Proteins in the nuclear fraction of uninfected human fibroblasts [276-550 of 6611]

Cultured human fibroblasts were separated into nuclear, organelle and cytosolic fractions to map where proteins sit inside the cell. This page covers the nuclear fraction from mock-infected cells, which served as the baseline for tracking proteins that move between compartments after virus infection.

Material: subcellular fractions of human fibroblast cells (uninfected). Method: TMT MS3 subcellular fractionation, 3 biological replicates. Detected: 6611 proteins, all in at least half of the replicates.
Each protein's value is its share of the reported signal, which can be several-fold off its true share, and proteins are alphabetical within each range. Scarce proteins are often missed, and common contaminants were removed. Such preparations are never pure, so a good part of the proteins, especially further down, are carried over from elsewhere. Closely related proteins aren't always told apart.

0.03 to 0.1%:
ACADVL, Very long-chain specific acyl-CoA dehydrogenase, mitochondrial [P49748]; known location: mitochondrion
ACLY, ATP-citrate synthase [P53396]; known location: cytoplasm and cytosol
ACSL3, Fatty acid CoA ligase Acsl3 [O95573]; known location: mitochondrion and peroxisome
ACSL4, Long-chain-fatty-acid--CoA ligase 4 [O60488]; known location: mitochondrion and peroxisome
ALCAM, CD166 antigen [Q13740]; known location: cell membrane and cell projection
ALDH1L2, Mitochondrial 10-formyltetrahydrofolate dehydrogenase [Q3SY69]; known location: mitochondrion
ALYREF, THO complex subunit 4 [Q86V81]; known location: nucleus and cytoplasm
AP2A1, AP-2 complex subunit alpha-1 [O95782]; known location: cell membrane and membrane
APEX1, DNA repair nuclease/redox regulator APEX1 [P27695]; known location: nucleus and nucleolus
ARID1A, AT-rich interactive domain-containing protein 1A [O14497]; known location: nucleus
ASCC3, Activating signal cointegrator 1 complex subunit 3 [Q8N3C0]; known location: nucleus and cytoplasm
ASPH, Aspartyl/asparaginyl beta-hydroxylase [Q12797]; known location: endoplasmic reticulum and sarcoplasmic reticulum membrane
ATAD2, ATPase family AAA domain-containing protein 2 [Q6PL18]; known location: nucleus
ATAD3B, ATPase family AAA domain-containing protein 3B [Q5T9A4]; known location: mitochondrion
ATL3, Atlastin-3 [Q6DD88]; known location: endoplasmic reticulum
ATP2B1, Plasma membrane calcium-transporting ATPase 1 [P20020]; known location: cell membrane and basolateral cell membrane
ATP2B4, Plasma membrane calcium-transporting ATPase 4 [P23634]; known location: cell membrane and cell projection
ATRX, Transcriptional regulator ATRX [P46100]; known location: nucleus and chromosome
BCAP31, B-cell receptor-associated protein 31 [P51572]; known location: endoplasmic reticulum
BCLAF1, Bcl-2-associated transcription factor 1 [Q9NYF8]; known location: cytoplasm and nucleus
BPTF, Nucleosome-remodeling factor subunit BPTF [Q12830]; known location: cytoplasm and nucleus
BRD4, Bromodomain-containing protein 4 [O60885]; known location: nucleus and chromosome
BRIX1, Ribosome biogenesis protein BRX1 homolog [Q8TDN6]; known location: nucleus and nucleolus
CAND1, Cullin-associated NEDD8-dissociated protein 1 [Q86VP6]; known location: cytoplasm and nucleus
CAST, Calpastatin [P20810]
CBX5, Chromobox protein homolog 5 [P45973]; known location: nucleus and chromosome
CCAR1, Cell division cycle and apoptosis regulator protein 1 [Q8IX12]; known location: cytoplasm and perinuclear region
CCAR2, Cell cycle and apoptosis regulator protein 2 [Q8N163]; known location: nucleus and cytoplasm
CCT2, T-complex protein 1 subunit beta [P78371]; known location: cytoplasm
CCT3, T-complex protein 1 subunit gamma [P49368]; known location: cytoplasm
CCT4, T-complex protein 1 subunit delta [P50991]; known location: cytoplasm and melanosome
CCT5, T-complex protein 1 subunit epsilon [P48643]; known location: cytoplasm and cytoskeleton
CCT7, T-complex protein 1 subunit eta [Q99832]; known location: cytoplasm
CCT8, T-complex protein 1 subunit theta [P50990]; known location: cytoplasm and cytoskeleton
CD44, CD44 antigen [P16070]; known location: cell membrane and cell projection
CEBPZ, CCAAT/enhancer-binding protein zeta [Q03701]; known location: nucleus
CFL1, Cofilin-1 [P23528]; known location: nucleus and cytoplasm
CHD3, Chromodomain-helicase-DNA-binding protein 3 [Q12873]; known location: nucleus and pml body
CIT, Citron Rho-interacting kinase [O14578]; known location: cytoplasm
CNOT1, CCR4-NOT transcription complex subunit 1 [A5YKK6]; known location: cytoplasm and p-body
COLGALT1, Procollagen galactosyltransferase 1 [Q8NBJ5]; known location: endoplasmic reticulum
COPA, Coatomer subunit alpha [P53621]; known location: cytoplasm and Golgi
CSDE1, Cold shock domain-containing protein E1 [O75534]; known location: cytoplasm and stress granule
CSRP1, Cysteine and glycine-rich protein 1 [P21291]; known location: nucleus
CTNNA1, Catenin alpha-1 [P35221]; known location: cytoplasm and cytoskeleton
CTNND1, Catenin delta-1 [O60716]; known location: cell junction and adherens junction
CYB5R3, NADH-cytochrome b5 reductase 3 [P00387]; known location: endoplasmic reticulum and mitochondrion
DDX24, ATP-dependent RNA helicase DDX24 [Q9GZR7]; known location: cytoplasm and nucleus
DDX27, Probable ATP-dependent RNA helicase DDX27 [Q96GQ7]; known location: nucleus and nucleolus
DDX42, ATP-dependent RNA helicase DDX42 [Q86XP3]; known location: cytoplasm and nucleus
DDX50, ATP-dependent RNA helicase DDX50 [Q9BQ39]; known location: nucleus and nucleolus
DDX54, ATP-dependent RNA helicase DDX54 [Q8TDD1]; known location: nucleus and nucleolus
DHX15, ATP-dependent RNA helicase DHX15 [O43143]; known location: nucleus and nucleolus
DIS3, Exosome complex exonuclease RRP44 [Q9Y2L1]; known location: cytoplasm and nucleus
DKC1, H/ACA ribonucleoprotein complex subunit DKC1 [O60832]; known location: nucleus and nucleolus
DNAJC13, DnaJ homolog subfamily C member 13 [O75165]; known location: early endosome and early endosome membrane
DOCK10, Dedicator of cytokinesis protein 10 [Q96BY6]; known location: nucleus and cytoplasm
EEA1, Early endosome antigen 1 [Q15075]; known location: cytoplasm and early endosome membrane
EEF1B2, Elongation factor 1-beta [P24534]
EEF1D, Elongation factor 1-delta [P29692]; known location: nucleus
EIF3C, Eukaryotic translation initiation factor 3 subunit C [Q99613]; known location: cytoplasm
EIF4A3, Eukaryotic initiation factor 4A-III [P38919]; known location: nucleus and cytoplasm
EIF4G2, Eukaryotic translation initiation factor 4 gamma 2 [P78344]
EMC1, ER membrane protein complex subunit 1 [Q8N766]; known location: endoplasmic reticulum
EPB41L2, Band 4.1-like protein 2 [O43491]; known location: cytoplasm and cytoskeleton
FAT1, Protocadherin Fat 1 [Q14517]; known location: cell membrane and nucleus
FBN1, Fibrillin-1 [P35555]; known location: secreted and extracellular space
FERMT2, Fermitin family homolog 2 [Q96AC1]; known location: cytoplasm and cell cortex
FH, Fumarate hydratase, mitochondrial [P07954]; known location: mitochondrion and cytoplasm
FKBP9, Peptidyl-prolyl cis-trans isomerase FKBP9 [O95302]; known location: endoplasmic reticulum
FUBP3, Far upstream element-binding protein 3 [Q96I24]; known location: nucleus
FUS, RNA-binding protein FUS [P35637]; known location: nucleus
G3BP1, Ras GTPase-activating protein-binding protein 1 [Q13283]; known location: cytoplasm and cytosol
GLG1, Golgi apparatus protein 1 [Q92896]; known location: Golgi and cytoplasm
GLS, Glutaminase kidney isoform, mitochondrial [O94925]; known location: mitochondrion and cytoplasm
GLUD1, Glutamate dehydrogenase 1, mitochondrial [P00367]; known location: mitochondrion and endoplasmic reticulum
GNL2, Nucleolar GTP-binding protein 2 [Q13823]; known location: nucleus and nucleolus
GNL3, Guanine nucleotide-binding protein-like 3 [Q9BVP2]; known location: nucleus and nucleolus
GOT2, Aspartate aminotransferase, mitochondrial [P00505]; known location: mitochondrion and cell membrane
GPD2, Glycerol-3-phosphate dehydrogenase, mitochondrial [P43304]; known location: mitochondrion
GTF3C1, General transcription factor 3C polypeptide 1 [Q12789]; known location: nucleus
GTPBP4, GTP-binding protein 4 [Q9BZE4]; known location: nucleus and nucleolus
H1-3, Histone H1.3 [P16402]; known location: nucleus and chromosome
HADHB, Trifunctional enzyme subunit beta, mitochondrial [P55084]; known location: mitochondrion and endoplasmic reticulum
HDAC2, Histone deacetylase 2 [Q92769]; known location: nucleus and cytoplasm
HELLS, Lymphoid-specific helicase [Q9NRZ9]; known location: nucleus
HMGB1, High mobility group protein B1 [P09429]; known location: nucleus and chromosome
HMGB2, High mobility group protein B2 [P26583]; known location: nucleus and chromosome
HNRNPA0, Heterogeneous nuclear ribonucleoprotein A0 [Q13151]; known location: nucleus
HNRNPF, Heterogeneous nuclear ribonucleoprotein F [P52597]; known location: nucleus and nucleoplasm
HNRNPH3, Heterogeneous nuclear ribonucleoprotein H3 [P31942]; known location: nucleus
HSD17B4, Peroxisomal multifunctional enzyme type 2 [P51659]; known location: peroxisome
HSP90AB1, Heat shock protein HSP 90-beta [P08238]; known location: cytoplasm and melanosome
HSPA4, Heat shock 70 kDa protein 4 [P34932]; known location: cytoplasm
HSPG2, Basement membrane-specific heparan sulfate proteoglycan core protein [P98160]; known location: secreted and extracellular space
HUWE1, E3 ubiquitin-protein ligase HUWE1 [Q7Z6Z7]; known location: cytoplasm and nucleus
IARS2, Isoleucine--tRNA ligase, mitochondrial [Q9NSE4]; known location: mitochondrion
IDH2, Isocitrate dehydrogenase [NADP], mitochondrial [P48735]; known location: mitochondrion
IGF2R, Cation-independent mannose-6-phosphate receptor [P11717]; known location: Golgi and endosome membrane
IKBIP, Inhibitor of nuclear factor kappa-B kinase-interacting protein [Q70UQ0]; known location: endoplasmic reticulum
ILK, Scaffold protein ILK [Q13418]; known location: cell junction and focal adhesion
IPO5, Importin-5 [O00410]; known location: cytoplasm and nucleus
ITGAV, Integrin alpha-V [P06756]; known location: cell membrane and cell junction
KDM3B, Lysine-specific demethylase 3B [Q7LBC6]; known location: nucleus
KIF20B, Kinesin-like protein KIF20B [Q96Q89]; known location: nucleus and cytoplasm
KIF23, Kinesin-like protein KIF23 [Q02241]; known location: nucleus and cytoplasm
KMT2A, Histone-lysine N-methyltransferase 2A [Q03164]; known location: nucleus
LAMB1, Laminin subunit beta-1 [P07942]; known location: secreted and extracellular space
LEMD3, Inner nuclear membrane protein Man1 [Q9Y2U8]; known location: nucleus
LIG3, DNA ligase 3 [P49916]; known location: mitochondrion and nucleus
LONP1, Lon protease homolog, mitochondrial [P36776]; known location: mitochondrion
LRRC59, Leucine-rich repeat-containing protein 59 [Q96AG4]; known location: microsome membrane and endoplasmic reticulum
LUZP1, Leucine zipper protein 1 [Q86V48]; known location: cytoplasm and cytoskeleton
MACROH2A1, Core histone macro-H2A.1 [O75367]; known location: nucleus and chromosome
MAP1A, Microtubule-associated protein 1A [P78559]; known location: cytoplasm and cytoskeleton
MDC1, Mediator of DNA damage checkpoint protein 1 [Q14676]; known location: nucleus and chromosome
MDN1, Midasin [Q9NU22]; known location: nucleus and nucleolus
MIA3, Transport and Golgi organization protein 1 homolog [Q5JRA6]; known location: endoplasmic reticulum
MME, Neprilysin [P08473]; known location: cell membrane
MORC3, MORC family CW-type zinc finger protein 3 [Q14149]; known location: nucleus and nucleoplasm
MRE11, Double-strand break repair protein MRE11 [P49959]; known location: nucleus and chromosome
MTA1, Metastasis-associated protein MTA1 [Q13330]; known location: nucleus and cytoplasm
MTHFD1, C-1-tetrahydrofolate synthase, cytoplasmic [P11586]; known location: cytoplasm
MTHFD1L, Monofunctional C1-tetrahydrofolate synthase, mitochondrial [Q6UB35]; known location: mitochondrion
MXRA5, Matrix-remodeling-associated protein 5 [Q9NR99]; known location: secreted
MYL6, Myosin light polypeptide 6 [P60660]
NASP, Nuclear autoantigenic sperm protein [P49321]; known location: cytoplasm and nucleus
NDUFS1, NADH-ubiquinone oxidoreductase 75 kDa subunit, mitochondrial [P28331]; known location: mitochondrion
NIPBL, Nipped-B-like protein [Q6KC79]; known location: nucleus and chromosome
NNT, NAD(P) transhydrogenase, mitochondrial [Q13423]; known location: mitochondrion
NOC3L, Nucleolar complex protein 3 homolog [Q8WTT2]; known location: nucleus and nucleolus
NOL11, Nucleolar protein 11 [Q9H8H0]; known location: nucleus and nucleolus
NOP2, 28S rRNA (cytosine(4447)-C(5))-methyltransferase [P46087]; known location: nucleus and nucleolus
NOP58, Nucleolar protein 58 [Q9Y2X3]; known location: nucleus and nucleolus
NSD2, Histone-lysine N-methyltransferase NSD2 [O96028]; known location: nucleus and chromosome
NSUN2, RNA cytosine C(5)-methyltransferase NSUN2 [Q08J23]; known location: nucleus and nucleolus
NUP107, Nuclear pore complex protein Nup107 [P57740]; known location: nucleus and nuclear pore complex
NUP133, Nuclear pore complex protein Nup133 [Q8WUM0]; known location: nucleus and nuclear pore complex
NUP155, Nuclear pore complex protein Nup155 [O75694]; known location: nucleus and nuclear pore complex
NUP214, Nuclear pore complex protein Nup214 [P35658]; known location: nucleus and nuclear pore complex
NUP50, Nuclear pore complex protein Nup50 [Q9UKX7]; known location: nucleus and nuclear pore complex
OGDH, 2-oxoglutarate dehydrogenase complex component E1 [Q02218]; known location: mitochondrion and nucleus
OPA1, Dynamin-like GTPase OPA1, mitochondrial [O60313]; known location: mitochondrion
P3H1, Prolyl 3-hydroxylase 1 [Q32P28]; known location: endoplasmic reticulum and secreted
P4HA1, Prolyl 4-hydroxylase subunit alpha-1 [P13674]; known location: endoplasmic reticulum
P4HA2, Prolyl 4-hydroxylase subunit alpha-2 [O15460]; known location: endoplasmic reticulum
PABPC1, Polyadenylate-binding protein 1 [P11940]; known location: cytoplasm and stress granule
PABPC4, Polyadenylate-binding protein 4 [Q13310]; known location: cytoplasm
PALLD, Palladin [Q8WX93]; known location: cytoplasm and cytoskeleton
PBRM1, Protein polybromo-1 [Q86U86]; known location: nucleus
PCNA, Proliferating cell nuclear antigen [P12004]; known location: nucleus
PDIA6, Protein disulfide-isomerase A6 [Q15084]; known location: endoplasmic reticulum and cell membrane
PDLIM7, PDZ and LIM domain protein 7 [Q9NR12]; known location: cytoplasm and cytoskeleton
PES1, Pescadillo homolog [O00541]; known location: nucleus and nucleolus
PGK1, Phosphoglycerate kinase 1 [P00558]; known location: cytoplasm and cytosol
PHB1, Prohibitin 1 [P35232]; known location: mitochondrion and nucleus
PHB2, Prohibitin-2 [Q99623]; known location: mitochondrion and cytoplasm
PHF3, PHD finger protein 3 [Q92576]
PHIP, PH-interacting protein [Q8WWQ0]; known location: nucleus
PITRM1, Presequence protease, mitochondrial [Q5JRX3]; known location: mitochondrion
PLOD1, Procollagen-lysine,2-oxoglutarate 5-dioxygenase 1 [Q02809]; known location: rough endoplasmic reticulum membrane
PLOD2, Procollagen-lysine,2-oxoglutarate 5-dioxygenase 2 [O00469]; known location: rough endoplasmic reticulum membrane
POLDIP3, Polymerase delta-interacting protein 3 [Q9BY77]; known location: nucleus and cytoplasm
POLR1A, DNA-directed RNA polymerase I subunit RPA1 [O95602]; known location: nucleus and nucleolus
POLR2B, DNA-directed RNA polymerase II subunit RPB2 [P30876]; known location: nucleus
POP1, Ribonucleases P/MRP protein subunit POP1 [Q99575]; known location: nucleus and nucleolus
PPFIBP1, Liprin-beta-1 [Q86W92]; known location: cytoplasm and cell cortex
PPP1R12A, Protein phosphatase 1 regulatory subunit 12A [O14974]; known location: cytoplasm and cytoskeleton
PRMT1, Protein arginine N-methyltransferase 1 [Q99873]; known location: nucleus and nucleoplasm
PRP4K, Serine/threonine-protein kinase PRP4 homolog [Q13523]; known location: nucleus and chromosome
PRPF19, Pre-mRNA-processing factor 19 [Q9UMS4]; known location: nucleus and nucleoplasm
PRPF4, U4/U6 small nuclear ribonucleoprotein Prp4 [O43172]; known location: nucleus
PRPF40A, Pre-mRNA-processing factor 40 homolog A [O75400]; known location: nucleus
PRRC2C, Protein PRRC2C [Q9Y520]; known location: cytoplasm and stress granule
PSIP1, PC4 and SFRS1-interacting protein [O75475]; known location: nucleus
PSMC3, 26S proteasome regulatory subunit 6A [P17980]; known location: cytoplasm and nucleus
PSMD1, 26S proteasome non-ATPase regulatory subunit 1 [Q99460]
PSPC1, Paraspeckle component 1 [Q8WXF1]; known location: nucleus and nucleolus
PTGS1, Prostaglandin G/H synthase 1 [P23219]; known location: microsome membrane and endoplasmic reticulum
PUF60, Poly(U)-binding-splicing factor PUF60 [Q9UHX1]; known location: nucleus
RACK1, Small ribosomal subunit protein RACK1 [P63244]; known location: cell membrane and cytoplasm
RAD21, Double-strand-break repair protein rad21 homolog [O60216]; known location: nucleus and chromosome
RAI14, Ankycorbin [Q9P0K7]; known location: cytoplasm and cytoskeleton
RANGAP1, Ran GTPase-activating protein 1 [P46060]; known location: cytoplasm and nucleus
RBBP7, Histone-binding protein RBBP7 [Q16576]; known location: nucleus
RBM14, RNA-binding protein 14 [Q96PK6]; known location: nucleus and nucleolus
RBM25, RNA-binding protein 25 [P49756]; known location: nucleus and cytoplasm
RBM28, RNA-binding protein 28 [Q9NW13]; known location: nucleus and nucleolus
RBM39, RNA-binding protein 39 [Q14498]; known location: nucleus
RCC1, Regulator of chromosome condensation [P18754]; known location: nucleus and chromosome
RCC2, Protein RCC2 [Q9P258]; known location: nucleus and nucleolus
RCN1, Reticulocalbin-1 [Q15293]; known location: endoplasmic reticulum
RNF20, E3 ubiquitin-protein ligase BRE1A [Q5VTR2]; known location: nucleus
RNF40, E3 ubiquitin-protein ligase BRE1B [O75150]; known location: nucleus
ROCK2, Rho-associated protein kinase 2 [O75116]; known location: cytoplasm and cell membrane
RPL10, Large ribosomal subunit protein uL16 [P27635]; known location: cytoplasm
RPL10A, Large ribosomal subunit protein uL1 [P62906]; known location: cytoplasm
RPL14, Large ribosomal subunit protein eL14 [P50914]; known location: cytoplasm
RPL17, Large ribosomal subunit protein uL22 [P18621]; known location: cytoplasm
RPL21, Large ribosomal subunit protein eL21 [P46778]; known location: cytoplasm and cytosol
RPL32, Large ribosomal subunit protein eL32 [P62910]; known location: cytoplasm
RPL6, Large ribosomal subunit protein eL6 [Q02878]; known location: cytoplasm and cytosol
RPL7, Large ribosomal subunit protein uL30 [P18124]; known location: cytoplasm
RPL7A, Large ribosomal subunit protein eL8 [P62424]; known location: cytoplasm
RPL8, Large ribosomal subunit protein uL2 [P62917]; known location: cytoplasm
RPN2, Dolichyl-diphosphooligosaccharide--protein glycosyltransferase subunit 2 [P04844]; known location: endoplasmic reticulum
RPS2, Small ribosomal subunit protein uS5 [P15880]; known location: cytoplasm and nucleus
RPS27A, Ubiquitin-ribosomal protein eS31 fusion protein [P62979]; known location: cytoplasm and nucleus
RPS4X, Small ribosomal subunit protein eS4, X isoform [P62701]; known location: cytoplasm and nucleus
RPS9, Small ribosomal subunit protein uS4 [P46781]; known location: cytoplasm and nucleus
RRS1, Ribosome biogenesis regulatory protein homolog [Q15050]; known location: nucleus and nucleolus
RSF1, Remodeling and spacing factor 1 [Q96T23]; known location: nucleus
RTCB, RNA-splicing ligase RtcB homolog [Q9Y3I0]; known location: nucleus and cytoplasm
RTRAF, RNA transcription, translation and transport factor protein [Q9Y224]; known location: nucleus and cytoplasm
SACS, Sacsin [Q9NZJ4]; known location: cytoplasm
SAFB2, Scaffold attachment factor B2 [Q14151]; known location: cytoplasm and nucleus
SART3, Spliceosome associated factor 3, U4/U6 recycling protein [Q15020]; known location: nucleus and nucleoplasm
SEC63, Translocation protein SEC63 homolog [Q9UGP8]; known location: endoplasmic reticulum
SEPTIN11, Septin-11 [Q9NVA2]; known location: cytoplasm and cytoskeleton
SEPTIN7, Septin-7 [Q16181]; known location: cytoplasm and chromosome
SF1, Splicing factor 1 [Q15637]; known location: nucleus
SF3A3, Splicing factor 3A subunit 3 [Q12874]; known location: nucleus
SHMT2, Serine hydroxymethyltransferase, mitochondrial [P34897]; known location: mitochondrion and cytoplasm
SIN3A, Paired amphipathic helix protein Sin3a [Q96ST3]; known location: nucleus and nucleolus
SLC25A24, Mitochondrial adenyl nucleotide antiporter SLC25A24 [Q6NUK1]; known location: mitochondrion
SLC25A3, Solute carrier family 25 member 3 [Q00325]; known location: mitochondrion
SLTM, SAFB-like transcription modulator [Q9NWH9]; known location: nucleus
SMARCC1, SWI/SNF complex subunit SMARCC1 [Q92922]; known location: nucleus and cytoplasm
SMC2, Structural maintenance of chromosomes protein 2 [O95347]; known location: nucleus and cytoplasm
SMTN, Smoothelin [P53814]; known location: cytoplasm and cytoskeleton
SNRNP70, U1 small nuclear ribonucleoprotein 70 kDa [P08621]; known location: nucleus and nucleoplasm
SNRPB, Small nuclear ribonucleoprotein-associated proteins B and B' [P14678]; known location: cytoplasm and cytosol
SNRPD3, Small nuclear ribonucleoprotein Sm D3 [P62318]; known location: cytoplasm and cytosol
SNW1, SNW domain-containing protein 1 [Q13573]; known location: nucleus
SPECC1L, Cytospin-A [Q69YQ0]; known location: cytoplasm and cytoskeleton
SRP54, Signal recognition particle subunit SRP54 [P61011]; known location: nucleus and cytoplasm
SRPRA, Signal recognition particle receptor subunit alpha [P08240]; known location: endoplasmic reticulum
SRRM1, Serine/arginine repetitive matrix protein 1 [Q8IYB3]; known location: nucleus
SSB, Lupus La protein [P05455]; known location: nucleus
SSRP1, FACT complex subunit SSRP1 [Q08945]; known location: nucleus and nucleolus
STAG2, Cohesin subunit SA-2 [Q8N3U4]; known location: nucleus and chromosome
STIP1, Stress-induced-phosphoprotein 1 [P31948]; known location: cytoplasm and nucleus
SUPT5H, Transcription elongation factor SPT5 [O00267]; known location: nucleus
SYNE3, Nesprin-3 [Q6ZMZ3]; known location: nucleus and rough endoplasmic reticulum
TAF15, TATA-binding protein-associated factor 2N [Q92804]; known location: nucleus and cytoplasm
TAGLN2, Transgelin-2 [P37802]
TARDBP, TAR DNA-binding protein 43 [Q13148]; known location: nucleus and cytoplasm
TCP1, T-complex protein 1 subunit alpha [P17987]; known location: cytoplasm and cytosol
TFRC, Transferrin receptor protein 1 [P02786]; known location: cell membrane and melanosome
THOC2, THO complex subunit 2 [Q8NI27]; known location: nucleus and cytoplasm
TJP1, Tight junction protein 1 [Q07157]; known location: cell membrane and cell junction
TMEM214, Transmembrane protein 214 [Q6NUQ4]; known location: endoplasmic reticulum
TNKS1BP1, 182 kDa tankyrase-1-binding protein [Q9C0C2]; known location: nucleus and cytoplasm
TOMM70, Mitochondrial import receptor subunit TOM70 [O94826]; known location: mitochondrion
TOR1AIP1, Torsin-1A-interacting protein 1 [Q5JTV8]; known location: nucleus
TPT1, Translationally-controlled tumor protein [P13693]; known location: cytoplasm
TRIP11, Thyroid receptor-interacting protein 11 [Q15643]; known location: Golgi and cytoplasm
TRIP12, E3 ubiquitin-protein ligase TRIP12 [Q14669]; known location: nucleus and nucleoplasm
TRRAP, Transformation/transcription domain-associated protein [Q9Y4A5]; known location: nucleus
TXNDC5, Thioredoxin domain-containing protein 5 [Q8NBS9]; known location: endoplasmic reticulum
U2AF2, Splicing factor U2AF 65 kDa subunit [P26368]; known location: nucleus
U2SURP, U2 snRNP-associated SURP motif-containing protein [O15042]; known location: nucleus
UBA1, Ubiquitin-like modifier-activating enzyme 1 [P22314]; known location: cytoplasm and mitochondrion
UBR5, E3 ubiquitin-protein ligase UBR5 [O95071]; known location: nucleus and cytoplasm
UBTF, Nucleolar transcription factor 1 [P17480]; known location: nucleus and nucleolus
UPF1, Regulator of nonsense transcripts 1 [Q92900]; known location: cytoplasm and p-body
UTP14A, U3 small nucleolar RNA-associated protein 14 homolog A [Q9BVJ6]; known location: nucleus and nucleolus
VAPA, Vesicle-associated membrane protein-associated protein A [Q9P0L0]; known location: endoplasmic reticulum and cell membrane
VDAC2, Non-selective voltage-gated ion channel VDAC2 [P45880]; known location: mitochondrion and membrane
WAPL, Wings apart-like protein homolog [Q7Z5K2]; known location: nucleus and chromosome
WDHD1, WD repeat and HMG-box DNA-binding protein 1 [O75717]; known location: nucleus and nucleoplasm
WDR3, WD repeat-containing protein 3 [Q9UNX4]; known location: nucleus and nucleolus
XPO1, Exportin-1 [O14980]; known location: cytoplasm and nucleus
ZC3H14, Zinc finger CCCH domain-containing protein 14 [Q6PJT7]; known location: nucleus and cytoplasm
ZFR, Zinc finger RNA-binding protein [Q96KR1]; known location: nucleus and cytoplasm